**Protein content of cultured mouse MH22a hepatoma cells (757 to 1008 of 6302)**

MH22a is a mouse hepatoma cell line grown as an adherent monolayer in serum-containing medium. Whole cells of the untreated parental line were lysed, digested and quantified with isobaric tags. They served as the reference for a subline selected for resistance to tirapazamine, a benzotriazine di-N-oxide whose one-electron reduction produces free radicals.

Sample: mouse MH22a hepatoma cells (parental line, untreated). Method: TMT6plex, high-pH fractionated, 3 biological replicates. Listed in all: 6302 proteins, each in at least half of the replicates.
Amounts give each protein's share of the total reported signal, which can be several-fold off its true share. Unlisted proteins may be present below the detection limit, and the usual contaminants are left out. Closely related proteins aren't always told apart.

- Vps35  0.033%
- Alad  0.033%
- Nnt  0.033%
- Ssr4  0.033%
- Rack1  0.033%
- Hdgf  0.033%
- Gpd2  0.033%
- Abcb7  0.033%
- Gdi2  0.033%
- Gnl2  0.033%
- Psat1  0.033%
- Ppan  0.033%
- Ilf3  0.033%
- Reps1  0.033%
- Bcar3  0.033%
- Dync1i2  0.033%
- Synj1  0.033%
- Luzp1  0.033%
- Erbin  0.033%
- Serbp1  0.032%
- Tmtc3  0.032%
- Ogdh  0.032%
- Psma6  0.032%
- Pafah1b1  0.032%
- Cpsf6  0.032%
- Eif4a1  0.032%
- Brix1  0.032%
- Arpc2  0.032%
- Rpl27  0.032%
- Nop58  0.032%
- Nol8  0.032%
- Actr2  0.032%
- Rtn4  0.032%
- Ptma  0.032%
- Grb2  0.032%
- Baz1a  0.032%
- Aldh2  0.032%
- Nqo1  0.032%
- Srm  0.032%
- Ap3d1  0.032%
- Rae1  0.032%
- Haus6  0.032%
- Txn  0.032%
- Ripk3  0.032%
- Prkar1a  0.032%
- Zmym4  0.032%
- Asl  0.032%
- Ppp2r1a  0.032%
- Jade1  0.032%
- Fam83h  0.032%
- Ctcf  0.032%
- Fdps  0.032%
- Srp72  0.032%
- Celf1  0.032%
- Plod3  0.032%
- Pacsin2  0.032%
- Trim33  0.032%
- Sugt1  0.032%
- Add3  0.032%
- Ehmt1  0.032%
- Serpinh1  0.032%
- Rbm26  0.031%
- Xrn1  0.031%
- Rbm22  0.031%
- Serpinb6a  0.031%
- Dnttip2  0.031%
- Phldb1  0.031%
- Psmc6  0.031%
- Plin3  0.031%
- Ddx24  0.031%
- Scaf8  0.031%
- Prpf4  0.031%
- Stmn1  0.031%
- U2af2  0.031%
- Plekha5  0.031%
- Dek  0.031%
- Fubp1  0.031%
- Usp15  0.031%
- E9PW43 Protein Gm10320  0.031%
- Ap2m1  0.031%
- Inf2  0.031%
- Pogz  0.031%
- Gigyf2  0.031%
- Fbl  0.031%
- Gps1  0.031%
- Rrm2  0.031%
- Afg3l2  0.031%
- Cluh  0.031%
- Lsg1  0.031%
- Wasf2  0.031%
- Uap1l1  0.031%
- Gipc2  0.031%
- Ran  0.031%
- Tbc1d8b  0.031%
- Dlst  0.03%
- Dpp3  0.03%
- Pcyt2  0.03%
- Bpnt1  0.03%
- Atp6v1c1  0.03%
- P4ha2  0.03%
- Plcb3  0.03%
- Champ1  0.03%
- Prp4k  0.03%
- Sart1  0.03%
- Ssbp1  0.03%
- Wdr46  0.03%
- Esyt2  0.03%
- Ccdc47  0.03%
- Abcd3  0.03%
- Smu1  0.03%
- Pnpt1  0.03%
- Nol11  0.03%
- Adh5  0.03%
- Tardbp  0.03%
- Vdac2  0.03%
- Jmy  0.03%
- Rras2  0.03%
- Glod4  0.03%
- Nmt2  0.03%
- Erc1  0.03%
- Ercc6l  0.03%
- Ccdc88a  0.03%
- Utp15  0.03%
- Arhgdib  0.03%
- Pfkl  0.03%
- Hsd17b12  0.03%
- Slc2a3  0.03%
- Lta4h  0.03%
- Spag9  0.03%
- Gprc5a  0.03%
- Slc3a2  0.03%
- Ddx39b  0.03%
- S100a10  0.03%
- Arhgap35  0.03%
- Rbm10  0.03%
- Ube3c  0.03%
- Ahsa1  0.03%
- Rps24  0.03%
- Rpl13  0.03%
- Ptpn11  0.03%
- Tfip11  0.03%
- Tmed10  0.029%
- Ppa1  0.029%
- Cul4b  0.029%
- Galk1  0.029%
- Hgs  0.029%
- Arfgef2  0.029%
- Spart  0.029%
- Cul2  0.029%
- Aldh9a1  0.029%
- Padi3  0.029%
- Ddx42  0.029%
- Ccar2  0.029%
- Heatr3  0.029%
- Add1  0.029%
- G3bp1  0.029%
- Cnot2  0.029%
- Itpr1  0.029%
- Ppp2r4  0.029%
- Dnaaf5  0.029%
- Gnas  0.029%
- Exoc4  0.029%
- Lrrc47  0.029%
- Cul5  0.029%
- Itga6  0.029%
- Cdc73  0.029%
- Mrps9  0.029%
- Psmd12  0.029%
- Aldh1l2  0.029%
- Smarcad1  0.029%
- Pfn1  0.029%
- Cebpz  0.029%
- Ylpm1  0.029%
- Thoc5  0.029%
- Atad2  0.029%
- Ddx19a  0.029%
- Ass1  0.029%
- Gsr  0.029%
- Cand2  0.029%
- Sec24c  0.029%
- Osbp  0.029%
- Strap  0.029%
- Cgnl1  0.029%
- Pes1  0.029%
- Eif3e  0.029%
- Rpl26  0.028%
- Sipa1l3  0.028%
- Them6  0.028%
- Mtap  0.028%
- Uap1  0.028%
- Itga3  0.028%
- Xpo4  0.028%
- Rpl10a  0.028%
- Ppig  0.028%
- Crip2  0.028%
- Hnrnpa0  0.028%
- Itsn2  0.028%
- Snw1  0.028%
- Ttc27  0.028%
- Sin3a  0.028%
- Wrnip1  0.028%
- Gclm  0.028%
- Rps17  0.028%
- Ppip5k2  0.028%
- Ptgr1  0.028%
- Slc2a1  0.028%
- Zc3h18  0.028%
- Magohb  0.028%
- Usp10  0.028%
- Plxnb2  0.028%
- Cyrib  0.028%
- Smg1  0.028%
- Ephx1  0.028%
- Polr1a  0.028%
- Snx27  0.028%
- Nup188  0.028%
- Pole  0.028%
- Gbe1  0.028%
- Clip2  0.028%
- Rab1b  0.028%
- Sptb  0.028%
- Ubtf  0.028%
- Nop14  0.028%
- Npepps  0.028%
- Itsn1  0.028%
- Rps26  0.028%
- Eif2a  0.028%
- Prrc2b  0.028%
- Rpl36a  0.028%
- Atp13a1  0.028%
- Ahcy  0.028%
- Tcea1  0.027%
- Psmd4  0.027%
- Rad21  0.027%
- Rnpep  0.027%
- Pgam1  0.027%
- Pmpca  0.027%
- Nploc4  0.027%
- Golga4  0.027%
- Rfc2  0.027%
- Ccdc9  0.027%
- Rad23b  0.027%
- Arfgef1  0.027%
- Mtarc2  0.027%
- Dstn  0.027%
- Mphosph8  0.027%
- Eif2s2  0.027%
- Prpf40a  0.027%
- Tfrc  0.027%
- Washc2  0.027%
- Rps15a  0.027%
- Pum3  0.027%